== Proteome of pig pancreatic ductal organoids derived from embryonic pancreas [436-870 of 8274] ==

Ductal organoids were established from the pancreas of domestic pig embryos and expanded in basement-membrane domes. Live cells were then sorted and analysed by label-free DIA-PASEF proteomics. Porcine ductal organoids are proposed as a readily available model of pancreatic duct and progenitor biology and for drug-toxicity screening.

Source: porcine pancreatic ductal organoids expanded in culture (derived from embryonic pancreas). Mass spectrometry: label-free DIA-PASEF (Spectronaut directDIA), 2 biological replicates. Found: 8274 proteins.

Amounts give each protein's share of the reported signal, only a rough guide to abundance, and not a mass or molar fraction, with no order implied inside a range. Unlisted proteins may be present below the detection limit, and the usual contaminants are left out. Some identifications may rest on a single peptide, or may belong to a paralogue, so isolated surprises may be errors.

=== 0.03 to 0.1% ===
Gene	Accession	Description
ABCB6	F1SR85	ATP-binding cassette sub-family B member 6
ACAA1	A0A8D0SAU2	Acetyl-CoA acyltransferase 1
ACADM	P41367	Medium-chain specific acyl-CoA dehydrogenase, mitochondrial
ACAT1	A0A8D0JWD3	Acetyl-CoA acetyltransferase, mitochondrial
ACLY	A0A8D0NPF0	ATP-citrate synthase
ACP1	P81693	Low molecular weight phosphotyrosine protein phosphatase
ACTR2	A0A8D0NNP7	Actin-related protein 2
ADIRF	A0A4X1VHH2	Uncharacterized protein
AHCYL1	A0A4X1TEF2	Adenosylhomocysteinase
AKR1A1	P50578	Aldo-keto reductase family 1 member A1
AKR1B1	P80276	Aldo-keto reductase family 1 member B1
ALDH3A2	A0A287BBJ7	Aldehyde dehydrogenase family 3 member A2
ANXA8	A0A5G2QE22	Annexin
AP2A1	A0A4X1VX70	AP-2 complex subunit alpha
AP2B1	A0A8D1RIH7	AP complex subunit beta
APMAP	A0A287A6K7	Adipocyte plasma membrane-associated protein
ARCN1	A0A287AL76	Coatomer subunit delta
ARF4	A0A287A1M9	ADP-ribosylation factor
ARF6	Q007T5	ADP-ribosylation factor 6
ARL3	Q52NJ4	ADP-ribosylation factor-like protein 3
ARPC3	A0A8D0J1M9	Actin-related protein 2/3 complex subunit 3
ATP2A1	A0A8D1AY45	Calcium-transporting ATPase
ATP5MF	Q95339	ATP synthase F(0) complex subunit f, mitochondrial
ATP5PB	A0A8D0MI69	ATP synthase subunit b
ATP5PF	P13618	ATP synthase peripheral stalk subunit F6, mitochondrial
BCAP31	A0A4X1T0T6	B-cell receptor-associated protein
BSG	A0A5G2QGZ8	Basigin
BZW1	A0A287BJF3	Basic leucine zipper and W2 domains 1
CALU	A0A8D0QQ23	Calumenin
CAMK2D	Q95266	Calcium/calmodulin-dependent protein kinase type II subunit delta
CAND1	A0A0B8RT59	Cullin-associated NEDD8-dissociated protein 1
CAP2	A0A4X1VN46	Adenylyl cyclase-associated protein
CAPN1	P35750	Calpain-1 catalytic subunit
CAPN2	P43367	Calpain-2 catalytic subunit
CASP3	Q95ND5	Caspase-3
CAST	P12675	Calpastatin
CD9	Q8WMQ3	CD9 antigen
CDA	I3LAH9	Cytidine deaminase
CDC37	Q684M6	Hsp90 co-chaperone Cdc37
CLGN	A0A4X1VJ97	Calmegin
CNN2	Q08094	Calponin-2
CNPY2	A0A8D1D8B1	Saposin B-type domain-containing protein
COL17A1	I3LJA8	Collagen type XVII alpha 1 chain
COPA	A0A5G2QHU0	Coatomer subunit alpha
COPB1	D2SW95	Coatomer subunit beta
COPB2	A0A8D1C0Z3	Coatomer subunit beta'
COPS7B	A0A287A9J3	COP9 signalosome subunit 7B
CORO1B	A0A4X1T3U0	Coronin
CORO1C	I3L920	Coronin
CSE1L	I3LPP4	Exportin-2
CSTB	Q29290	Cystatin-B
CTNNB1	F6QAP1	Catenin beta-1
CTNNBL1	A0A8D1GXB2	Catenin beta like 1
CTTN	A0A8D1GNZ1	Cortactin
CYB5A	P00172	Cytochrome b5
CYB5R3	P83686	NADH-cytochrome b5 reductase 3
CYC1	A0A287AZF9	Cytochrome c1, heme protein, mitochondrial
DAD1	Q29036	Dolichyl-diphosphooligosaccharide--protein glycosyltransferase subunit DAD1
DDT	A0A4X1V3D9	D-dopachrome decarboxylase
DDX21	F1SUG7	RNA helicase
DLD	P09623	Dihydrolipoyl dehydrogenase, mitochondrial
DNAJA2	A0A4X1TXQ3	DnaJ heat shock protein family (Hsp40) member A2
DSTN	P60982	Destrin
DYNC1H1	A0A287B9W3	Dynein cytoplasmic 1 heavy chain 1
EEF1A2	A0A4X1SSP7	Elongation factor 1-alpha 2
EIF2S1	P20460	Eukaryotic translation initiation factor 2 subunit 1
EIF2S2	A0A4X1T4S6	Eukaryotic translation initiation factor 2 subunit 2
EIF2S3	P20461	Eukaryotic translation initiation factor 2 subunit 3
EIF4A3	A6M931	Eukaryotic initiation factor 4A-III
EPRS1	A0A8D0J280	Glutamyl-prolyl-tRNA synthetase 1
ERO1A	B6CVD7	ERO1-like protein alpha
ERP44	A0A4X1VFJ3	Endoplasmic reticulum protein 44
ESYT1	A0A8D0X5S8	Extended synaptotagmin 1
EWSR1	A0A8D0USI8	EWS RNA binding protein 1
FARSB	A0A5G2QMT5	Phenylalanine--tRNA ligase beta subunit
FBXO39	A0A4X1UKL4	F-box protein 39
FDPS	D0G6X4	Farnesyl pyrophosphate synthase
FKBP11	A0A4X1W7C3	peptidylprolyl isomerase
FKBP3	I3LR51	peptidylprolyl isomerase
FLNC	A0A8D0QL10	Filamin C
GARS1	A0A8D1PRL8	Glycine--tRNA ligase
GCLC	A0A8D0M2P4	Glutamate--cysteine ligase
GLRX3	A0A5G2RBM6	Glutaredoxin 3
GMPS	I3LJ73	GMP synthase (glutamine-hydrolyzing)
GNAI2	Q06AS6	Guanine nucleotide-binding protein G(i) subunit alpha-2
GNB2	A0A4X1UES8	G protein subunit beta 2
GPD1L	A0A8D0R9P0	Glycerol-3-phosphate dehydrogenase
GSS	A0A286ZRS0	Glutathione synthetase
H2AC21	A0A4X1SJ31	Histone H2A
HADHA	Q29554	Trifunctional enzyme subunit alpha, mitochondrial
HDLBP	A0A8D1MMV1	Vigilin
HINT1	F1RKI3	Adenosine 5'-monophosphoramidase HINT1
HMGB2	P17741	High mobility group protein B2
HNRNPH3	A0A4X1TP11	Heterogeneous nuclear ribonucleoprotein H3
HNRNPUL2	A0A287APR9	Heteroous nuclear ribonucleoprotein U like 2
HP1BP3	A0A4X1VZ89	Heterochromatin protein 1-binding protein 3
HYOU1	A0A286ZZF0	Hypoxia up-regulated protein 1
IARS1	A0A8D0JH74	isoleucine--tRNA ligase
IDH3A	P56471	Isocitrate dehydrogenase [NAD] subunit alpha, mitochondrial
IL18	O19073	Interleukin-18
IMMT	A0A8D0LLT0	MICOS complex subunit MIC60
IPO5	A0A5G2RIC0	Importin 5
IQGAP2	A0A8D1CT97	IQ motif containing GTPase activating protein 2
IREB2	B3VKQ2	Iron-responsive element-binding protein 2
KARS1	A0A287A3Q5	Lysine--tRNA ligase
KHDRBS2	A0A8D1CHK7	KH domain-containing, RNA-binding, signal transduction-associated protein 2
KIF5B	F1RWC5	Kinesin-like protein
LAD1	I3LGT3	Ladinin 1
LARS1	A0A5G2R6F2	leucine--tRNA ligase
LGALS1	Q49I35	Galectin-1
LIMA1	B0KYV5	LIM domain and actin-binding protein 1
LRPPRC	A0A8D1JWC3	Leucine rich pentatricopeptide repeat containing
LTA4H	A0A4X1SLR1	Leukotriene A(4) hydrolase
MAGOHB	A0A4X1V2Y4	Mago homolog B, exon junction complex subunit
MAPK1	A0A5G2RG05	Mitogen-activated protein kinase
MAPRE1	A0A286ZPA2	Microtubule-associated protein RP/EB family member 1
ME1	Q29558	NADP-dependent malic enzyme
ME2	A0A286ZNS2	Malic enzyme
MT-ATP8	Q35914	ATP synthase F(0) complex subunit 8
MVP	I3LQ79	Major vault protein
MYBBP1A	A0A286ZYY8	MYB binding protein 1a
MYH14	I3LIE3	Myosin heavy chain 14
MYO1B	A0A4X1T0K4	Myosin IB
MYOF	A0A8D0ZCV5	Myoferlin
NAP1L4	A0A5G2QGC0	Nucleosome assembly protein 1 like 4
NARS1	F1S1X3	Asparagine--tRNA ligase, cytoplasmic
NDUFA4	I3LJI1	Cytochrome c oxidase subunit NDUFA4
NPEPPS	F1RWJ6	Aminopeptidase
NUCB2	A0A8D1EYD3	Nucleobindin 2
NUTF2	A0A8D0IEK3	Nuclear transport factor 2
OLA1	A0A8D1BHG0	Obg-like ATPase 1
OTUB1	A0A8D1PCD4	ubiquitinyl hydrolase 1
P51781	P51781	Glutathione S-transferase alpha M14
PDAP1	A0A4X1U8J8	PDGFA associated protein 1
PDCD6IP	A0A8D1SHV7	Programmed cell death 6 interacting protein
PDLIM5	A0A287A3D2	PDZ and LIM domain 5
PFDN2	F1S192	Prefoldin subunit 2
PFDN6	A0A4X1TGI0	Prefoldin subunit 6
PFKL	A0A8D1EZ97	6-phosphofructokinase
PFKP	A0A287AB45	ATP-dependent 6-phosphofructokinase
PGM2	A0A4X1V2W4	Phosphoglucomutase 2
PGRMC2	A0A4X1VFE0	Progesterone receptor membrane component 2
PKHD1L1	A0A8D1KP00	PKHD1 like 1
PKP2	A0A5G2R2I1	Plakophilin 2
PPID	A0A4X1TWD6	peptidylprolyl isomerase
PPP2CA	P67776	Serine/threonine-protein phosphatase 2A catalytic subunit alpha isoform
PRMT1	A0A8D0V3H3	type I protein arginine methyltransferase
PRPF19	A0A4X1VLV2	Pre-mRNA-processing factor 19
PSMA3	A0A8D0UCW9	Proteasome subunit alpha type
PSMA6	A0A8D0M2A3	ribonuclease P
PSMA8	A0A4X1VLE1	Proteasome subunit alpha type
PSMB3	A0A4X1UGB1	Proteasome subunit beta
PSMC2	A0A4X1VCL1	26S proteasome regulatory subunit 7
PSMC5	P62197	26S proteasome regulatory subunit 8
PSMD11	F1RKW8	26S proteasome non-ATPase regulatory subunit 11
PSMD13	A0A5G2R6X9	26S proteasome non-ATPase regulatory subunit 13
PSMD2	A0A8D1ARU6	26S proteasome non-ATPase regulatory subunit 2
PSMD5	A0A4X1UT36	26S proteasome non-ATPase regulatory subunit 5
PSMD8	A0A287B5Q7	26S proteasome non-ATPase regulatory subunit 8
RAB10	A0A5G2QAT3	Ras-related protein Rab-10
RAB1A	Q52NJ2	Ras-related protein Rab-1A
RAB2A	F1RT87	Ras-related protein Rab-2A
RAD23B	A0A4X1V8Z9	UV excision repair protein RAD23
RHOB	A0A8D0Y033	Ras homolog family member B
RPL13A	Q95307	Large ribosomal subunit protein uL13
RPL18A	A0A287APR1	Large ribosomal subunit protein eL20
RPL26	A0A4X1VBP6	Large ribosomal subunit protein uL24
RPL32	Q6QAT0	Large ribosomal subunit protein eL32
RPS24	A0A8D1C2B5	40S ribosomal protein S24
RPS6KA3	A0A8D0QB93	Ribosomal protein S6 kinase
RRBP1	A0A8D1SR49	Ribosome binding protein 1
RSL1D1	A0A481ARY0	Ribosomal L1 domain containing 1
RTCB	Q19PY3	RNA-splicing ligase RtcB homolog
RTRAF	A0A287B7A0	RNA transcription, translation and transport factor protein
RUVBL2	F1RIP4	RuvB-like helicase
S100A14	F1SFV3	Protein S100-A14 isoform X1
SCARB2	A0A8D0VGB3	Scavenger receptor class B member 2
SEPTIN7	F1SIK9	Septin
SEPTIN9	A0A8D1Q3D3	Septin 9
SERPINB5	A0A4X1TPX3	Serpin B5
SERPINB8	A0A0B8RSA4	Serpin peptidase inhibitor, clade B (Ovalbumin), member 8
SF3B1	A0A0B8RVI6	SF3B1 protein
SF3B2	F1RU38	Splicing factor 3B subunit 2
SF3B3	A0A8D1ZRL6	Splicing factor 3B subunit 3
SIPA1	A0A8D1FQX2	Signal-induced proliferation-associated 1
SLC25A4	A0A286ZIE8	ADP/ATP translocase
SLC2A1	P20303	Solute carrier family 2, facilitated glucose transporter member 1
SND1	A0A4X1W1R6	Staphylococcal nuclease domain-containing protein
SNRPB	A0A287AG39	Small nuclear ribonucleoprotein-associated protein
SNRPG	A0A4X1W3U9	Small nuclear ribonucleoprotein G
SNU13	F2Z5V3	Ribonucloprotein
SPTBN1	A0A287BDN2	Spectrin beta chain
SRSF7	A0A287ASZ5	Serine and arginine rich splicing factor 7
SSR4	A0A5G2R7N1	Translocon-associated protein subunit delta
STMN1	Q6DUB7	Stathmin
STOML2	A0A4X1W169	Stomatin like 2
STT3A	A0A286ZVL5	Dolichyl-diphosphooligosaccharide--protein glycosyltransferase subunit STT3A
STT3B	A0A4X1UDA4	dolichyl-diphosphooligosaccharide--protein glycotransferase
SUB1	A0A4X1TD94	Activated RNA polymerase II transcriptional coactivator p15
SUCLA2	O97580	Succinate--CoA ligase [ADP-forming] subunit beta, mitochondrial
SUCLG1	O19069	Succinate--CoA ligase [ADP/GDP-forming] subunit alpha, mitochondrial
SUCLG2	P53590	Succinate--CoA ligase [GDP-forming] subunit beta, mitochondrial
SUMO3	A0A287AD21	Small ubiquitin-related modifier
TACSTD1	Q75QW1	Epithelial cell adhesion molecule
TACSTD2	F1S7A4	Tumor-associated calcium signal transducer 2
TARDBP	A0A8D0UXS6	TAR DNA-binding protein 43
TES	Q2QLE3	Testin
TIMM13	A0A4X1VTJ6	Translocase of inner mitochondrial membrane 13
TMEM230	A0A8D0MIC8	Proliferating cell nuclear antigen
TMX1	A0A4X1SEH4	Thioredoxin related transmembrane protein 1
TPD52	F1RX99	Tumor protein D52
TPT1	P61288	Translationally-controlled tumor protein
TRIM25	A0A8D0RB89	Tripartite motif containing 25
TRIM28	A0A287BNE9	Tripartite motif containing 28
TUBB2B	A0A287AZ37	Tubulin beta 2B class IIb
TXNDC5	A0A8D1ABH5	Thioredoxin domain containing 5
UBE2L3	A0A4X1UZ33	E2 ubiquitin-conjugating enzyme
UBE2V1	A0A4X1ULN2	Ubiquitin-conjugating enzyme E2 variant 1
UPP1	A0A287A0H1	Uridine phosphorylase
UQCRC1	A0A287BHP7	Ubiquinol-cytochrome c reductase core protein 1
VARS1	A0A287BPW4	Valine--tRNA ligase
VCL	P26234	Vinculin
YARS1	I3L804	Tyrosine--tRNA ligase
YBX3	A0A4X1V4G3	Y-box binding protein 3
YWHAH	A0A4X1V4V6	Tyrosine 3-monooxygenase/tryptophan 5-monooxygenase activation protein eta

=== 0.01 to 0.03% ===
Gene name	Accession	Name
ABCC3	A0A5G2R2F8	ABC-type glutathione-S-conjugate transporter
ACTR1A	F2Z5G5	Alpha-centractin
AHNAK2	A0A286ZXM0	PDZ domain-containing protein
AIFM1	A0A5G2QQE8	Apoptosis inducing factor mitochondria associated 1
AIMP1	A0A8D0LX99	Aminoacyl tRNA synthetase complex interacting multifunctional protein 1
AK4	A0A8D1C9F8	Adenylate kinase 4
AKR7A2	A0A4X1W617	NADP-dependent oxidoreductase domain-containing protein
ALDH18A1	F1SC47	Delta-1-pyrroline-5-carboxylate synthase
ALDH2	Q2XQV4	Aldehyde dehydrogenase, mitochondrial
ALYREF	A0A5G2R218	Aly/REF export factor
ANP32E	A0A4X1SHE0	Acidic leucine-rich nuclear phosphoprotein 32 family member
AP1B1	A0A4X1VDS8	Adaptor related protein complex 1 subunit beta 1
APEX1	A0A4X1UV69	DNA-(apurinic or apyrimidinic site) endonuclease
API5	A0A4X1SIA2	Apoptosis inhibitor 5
ARFIP1	A0A287B8Z3	ADP ribosylation factor interacting protein 1
ATP5MJ	A0A8W4FBF1	6.8 kDa mitochondrial proteolipid
ATP6V1A	Q29048	V-type proton ATPase catalytic subunit A
ATP6V1B2	A0A4X1VDG8	Vacuolar proton pump subunit B
BCAT1	A0A8D1A814	Branched-chain-amino-acid aminotransferase
BLVRB	A0A4X1SPS1	Biliverdin reductase B
BPHL	A0A4X1SPF5	AB hydrolase-1 domain-containing protein
BZW2	A0A286ZT34	eIF5-mimic protein 1
CACYBP	F1S710	Calcyclin-binding protein
CAD	A0A4X1TSE2	CAD protein
CAPRIN1	A0A4X1SSD2	Cell cycle associated protein 1
CARHSP1	A0A8D0J8A1	Calcium regulated heat stable protein 1
CARS1	A0A5G2QAK4	Cysteine--tRNA ligase, cytoplasmic
CAVIN1	A0A286ZZ97	Caveolae associated protein 1
CAVIN2	A0A4X1SGA2	Caveolae associated protein 2
CBR1	Q28960	Carbonyl reductase [NADPH] 1
CBX5	F2Z5T3	Chromobox 5
CD2AP	A0A8X9AEN0	CD2 associated protein
CHCHD3	A0A286ZUS4	Coiled-coil-helix-coiled-coil-helix domain containing 3
CKMT1A	A0A8D1RYV1	Creatine kinase U-type, mitochondrial
CNDP2	F1SNL7	Cytosolic non-specific dipeptidase
COPZ1	A0A4X1WA40	Coatomer subunit zeta
COX17	P81045	Cytochrome c oxidase copper chaperone
CPOX	F1SK95	coproporphyrinogen oxidase
CTNNA2	A0A4X1W7X8	Catenin alpha-2
CTSB	A1E295	Cathepsin B
CYB5B	A0A5G2QSC0	Cytochrome b5 type B
DAG1	Q29243	Dystroglycan 1
DCTN2	A0A5G2QD80	Dynactin subunit 2
DDB1	A0A4X1VLC3	DNA damage-binding protein 1
DNAJC14	A0A8D0ZDX2	Uncharacterized protein
EIF3E	A0A8W4FAF6	Eukaryotic translation initiation factor 3 subunit E
EIF5	M3VK13	Eukaryotic translation initiation factor 5
EIF5B	A0A8D1NL67	Eukaryotic translation initiation factor 5B
ERMP1	A0A4X1W2V5	Endoplasmic reticulum metallopeptidase 1
ETF1	F2Z505	Eukaryotic peptide chain release factor subunit 1
FABP3	O02772	Fatty acid-binding protein, heart
FBL	A0A8D0XZL2	Fibrillarin
FUS	K7GSY7	FUS RNA binding protein
G3BP1	A0A286ZTN5	G3BP stress granule assembly factor 1
GFPT1	A0A286ZUW0	glutamine--fructose-6-phosphate transaminase (isomerizing)
GLG1	I3LPL7	Golgi apparatus protein 1
GLO1	A0A8D0PDF1	Lactoylglutathione lyase
GLRX	P12309	Glutaredoxin-1
GNL1	A0A8D1B1H9	Guanine nucleotide-binding protein-like 1
GPX1	Q8MJ14	Glutathione peroxidase 1
GSR	A0A8D1JLB4	Glutathione reductase
H1-10	A0A8W4FQL0	H1.10 linker histone
HARS1	A0A8D0IH21	Histidine--tRNA ligase, cytoplasmic
HDAC1	I3LCK3	Histone deacetylase 1
HEBP1	Q5ISC6	Heme-binding protein 1
HEXA	A0A287A7V3	Beta-hexosaminidase
HKDC1	A0A286ZQ27	hexokinase
IDE	A0A4X1UYL0	Insulin degrading enzyme
IGF2BP2	K7GKD3	Insulin like growth factor 2 mRNA binding protein 2
IMPA1	O77591	Inositol monophosphatase 1
KIAA0930	A0A287AG38	KIAA0930
LAP3	P28839	Cytosol aminopeptidase
LGMN	A0A4X1SLM7	Legumain
LMAN1	A0A4X1TKG0	Lectin, mannose binding 1
LMAN2	A0A4X1SEW5	Lectin, mannose binding 2
LMO7	A0A8D1DUY1	LIM domain 7
LONP1	A0A8D1CTV3	Lon protease homolog, mitochondrial
LRRFIP1	A0A5G2QS97	Leucine-rich repeat flightless-interacting protein 1
MAN2B1	A0A8D1DEP5	Alpha-mannosidase
MAP4	A0A8D0K4V6	Microtubule-associated protein
MARCKS	A0A4X1V961	Myristoylated alanine-rich C-kinase substrate
MARCKSL1	A0A4X1W0E6	MARCKS-related protein
MARS1	A0A8D1RRY4	Methionine--tRNA ligase, cytoplasmic
MCM7	A0A481D866	DNA replication licensing factor MCM7
MIEN1	A0A4X1UGL0	Migration and invasion enhancer 1
MLEC	A0A286ZWU9	Malectin
MRPL12	A0A4X1U6S6	Mitochondrial ribosomal protein L12
MTAP	A0A8D1JYN7	S-methyl-5'-thioadenosine phosphorylase
MYL3	A0A8D1AI13	Myosin light chain 3
NANS	A0A4X1U234	N-acetylneuraminate synthase
NDUFB10	I3LDC3	NADH dehydrogenase [ubiquinone] 1 beta subcomplex subunit 10
NDUFS1	A0A5G2RBR3	NADH-ubiquinone oxidoreductase 75 kDa subunit, mitochondrial
NDUFV2	A0A287BG40	NADH dehydrogenase [ubiquinone] flavoprotein 2, mitochondrial
NEDD8	A0A8D0U3H9	Ubiquitin-like protein NEDD8
NME1	A0A287AS29	Nucleoside diphosphate kinase
NOP58	A0A8D0Z997	NOP58 ribonucleoprotein
NSFL1C	A0A4X1SK81	NSFL1 cofactor p47
NSUN2	A0A5G2QSP5	tRNA (cytosine(34)-C(5))-methyltransferase
NUDT21	A0A8D1WK50	Cleavage and polyadenylation specificity factor subunit 5
NUP93	A0A481B0D3	Nuclear pore complex protein Nup93
OGDH	A0A4X1UDB9	2-oxoglutarate dehydrogenase complex component E1
OSTF1	Q8MJ49	Osteoclast-stimulating factor 1
P4HA1	A0A286ZUW5	Prolyl 4-hydroxylase subunit alpha-1
PABPC4	A0A8D1HZI4	Polyadenylate-binding protein
PAFAH1B2	A0A4X1SWN4	1-alkyl-2-acetylglycerophosphocholine esterase
PAK2	F1SQW0	non-specific serine/threonine protein kinase
PAPSS1	A0A4X1UVJ4	3'-phosphoadenosine 5'-phosphosulfate synthase 1
PCK2	A0A287AES5	phosphoenolpyruvate carboxykinase (GTP)
PCYOX1	I3L9F5	Prenylcysteine oxidase 1
PDCD4	A0A8D1AM09	Programmed cell death protein 4
PDCD5	F1RNX2	Programmed cell death 5
PDS5B	A0A4X1TAS6	PDS5 cohesin associated factor B
PDZD4	K7GRK2	PDZ domain containing 4
PGAM5	A0A8D0RF27	Serine/threonine-protein phosphatase PGAM5, mitochondrial
PGD	P14332	6-phosphogluconate dehydrogenase, decarboxylating
PKP3	I3LFN8	Plakophilin 3
PNP	A0A4X1URP2	Purine nucleoside phosphorylase
PSMB2	A0A0B8RVK4	Proteasome subunit beta
PSMB4	Q29384	Proteasome subunit beta type-4
PSMB7	A1XQU1	Proteasome subunit beta type-7
PSMC1	A0A4X1ST93	AAA+ ATPase domain-containing protein
PSMC4	A0A4X1SRU3	26S proteasome regulatory subunit 6B
PSMC6	A0A287BG14	Proteasome 26S subunit, ATPase 6
PSMD1	A0A8D0QI71	26S proteasome non-ATPase regulatory subunit 1
PSMD14	F1RPQ3	Proteasome 26S subunit, non-ATPase 14
PSMD3	A0A4X1UF06	Proteasome 26S subunit, non-ATPase 3
PSMD6	F1SGF1	26S proteasome non-ATPase regulatory subunit 6
PSMD7	A0A287AEH0	Proteasome 26S subunit, non-ATPase 7
PSME3	P61291	Proteasome activator complex subunit 3
PSPC1	A0A286ZKW2	Paraspeckle component 1
PTGES	A0A8D2CI57	Prostaglandin E synthase
PTRH2	A0A8D1ACD3	peptidyl-tRNA hydrolase
PUF60	A0A5G2QPK1	Poly(U)-binding-splicing factor PUF60
PYGB	A0A5G2QWP3	Alpha-1,4 glucan phosphorylase
PYGL	A0A287AL94	Alpha-1,4 glucan phosphorylase
RAB14	Q52NJ6	Ras-related protein Rab-14
RAB18	A0A8D0UZ78	Ras-related protein Rab-18
RALA	I3LAJ6	RAS like proto-oncogene A
RALY	A0A286ZLQ8	RALY heteroous nuclear ribonucleoprotein
RANBP10	I3LCC3	RAN binding protein 10
RAP1B	A0A4X1W3V4	small monomeric GTPase
RBBP4	A0A8D1RVR6	RB binding protein 4, chromatin remodeling factor
RBM3	A0A8D1B194	RRM domain-containing protein
RBM39	A0A287BAQ0	RNA binding motif protein 39
RBM8A	A0A8D1IM57	RNA-binding protein 8A
REEP5	A0A5G2QKS5	Receptor expression-enhancing protein
REXO2	A0A286ZIZ9	Oligoribonuclease, mitochondrial
RNPEP	A0A287AM26	Aminopeptidase B isoform a
RPS27	A0A4X1W2B6	40S ribosomal protein S27
RTN3	F1RPY3	Reticulon
S100A12	P80310	Protein S100-A12
S100A9	K7GME6	Protein S100-A9
SAMHD1	A0A023VTS2	Deoxynucleoside triphosphate triphosphohydrolase SAMHD1
SCP2	D0G7F1	Sterol carrier protein 2
SDHA	Q0QF01	Succinate dehydrogenase [ubiquinone] flavoprotein subunit, mitochondrial
SEC11A	A0A4X1UK39	Signal peptidase complex catalytic subunit SEC11
SEC61A1	A0A287AYT7	Protein transport protein Sec61 subunit alpha isoform 1
SEPTIN11	A0A8D0M6G8	Septin
SERPINB1	P80229	Leukocyte elastase inhibitor
SF3A1	A0A4X1VBF2	Splicing factor 3a subunit 1
SF3A3	A0A8D0PEJ4	Splicing factor 3a subunit 3
SH3BGRL3	A0A286ZWS0	SH3 domain-binding glutamic acid-rich-like protein
SKP1	A0A287ARU4	S-phase kinase-associated protein 1
SLC25A12	A0A8D1PGY1	Solute carrier family 25 member 12
SLC3A2	A0A8D1XIQ2	Solute carrier family 3 member 2
SLC4A4	Q4U116	Electrogenic sodium bicarbonate cotransporter 1
SNRNP200	K9J4V0	U5 small nuclear ribonucleoprotein 200 kDa helicase
SNRNP70	A0A4X1VU15	U1 small nuclear ribonucleoprotein 70 kDa
SNRPA1	A0A5G2QJ51	Small nuclear ribonucleoprotein polypeptide A'
SNRPD2	Q29329	Small nuclear ribonucleoprotein Sm D2
SNRPE	A1XQR9	Small nuclear ribonucleoprotein E
SNRPF	A0A4X1SJX5	Sm protein F
SOD2	P28768	Superoxide dismutase [Mn], mitochondrial
SQOR	A0A8D0M6X2	Sulfide:quinone oxidoreductase, mitochondrial
SRRM2	A0A287ADD0	Serine/arginine repetitive matrix 2
SRSF10	A0A8D0J579	Serine and arginine rich splicing factor 10
SRSF9	F1RJJ0	Serine and arginine rich splicing factor 9
SSRP1	A0A8D0IFL6	FACT complex subunit SSRP1
STAT1	Q764M5	Signal transducer and activator of transcription 1
STRAP	A0A8D2C8Q0	Serine-threonine kinase receptor-associated protein
STRC	A0A8D0XWV6	Stereocilin
SUGT1	A0A4X1V9C5	SGT1 homolog, MIS12 kinetochore complex assembly cochaperone
SYNGR2	A0A5G2QVK4	Synaptogyrin
SYPL1	A0A8W4FCL5	Synaptophysin like 1
TARS1	A0A8D1X1G7	threonine--tRNA ligase
TBCA	F1S2G3	Tubulin-specific chaperone A
TFG	I3LNI2	Trafficking from ER to golgi regulator
TGM2	A0A8D0VPR5	Protein-glutamine gamma-glutamyltransferase 2
THRAP3	A0A4X1VYM7	Thyroid hormone receptor-associated protein 3
TJP2	A0A8D0KCG1	Tight junction protein 2
TLN1	A0A8D0MJK4	Talin 1
TMED4	F1SSH7	Transmembrane p24 trafficking protein 4
TMED5	A0A4X1U2C1	Transmembrane emp24 domain-containing protein 5
TMED7	A0A287BK04	Transmembrane p24 trafficking protein 7
TMEM109	A0A5G2RAI4	Transmembrane protein 109
TMOD3	A0A5G2R425	Tropomodulin 3
TNPO2	F1SEX5	Transportin 2
TOMM40	A0A5G2QLH6	Mitochondrial import receptor subunit TOM40 homolog
TRMT112	A0A4X1VCD2	Multifunctional methyltransferase subunit TRM112-like protein
TXNDC12	A0A481A893	Thioredoxin domain-containing protein 12
TXNDC17	A0A286ZZM7	Thioredoxin domain-containing protein 17
UBE2I	A0A8D1CHX5	SUMO-conjugating enzyme UBC9
UBR4	A0A8D1BMH3	Ubiquitin protein ligase E3 component n-recognin 4
UFM1	A0A4X1SUI4	Ubiquitin-fold modifier 1
UGGT1	A0A4X1VSC0	UDP-glucose glycoprotein glucosyltransferase 1
USP14	A0A8D0XF41	Ubiquitin carboxyl-terminal hydrolase
VAPB	A5GFS8	Vesicle-associated membrane protein-associated protein B
VPS35	A0A8D1HC56	Vacuolar protein sorting-associated protein 35
XPO1	A0A4X1WBE0	Exportin 1
XPO5	A0A8W4FH88	Exportin 5